== LOC134486107 60S ribosomal protein L7a, Rattus norvegicus ==

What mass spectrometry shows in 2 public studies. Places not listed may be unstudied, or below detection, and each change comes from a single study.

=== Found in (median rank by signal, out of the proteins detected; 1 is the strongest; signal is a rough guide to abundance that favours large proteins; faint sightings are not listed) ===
- heart primordium | #55 of 7200 (1 study)
- primitive heart tube | #79 of 7100 (1 study)
- cerebral cortex | #850 of 3900 (1 study)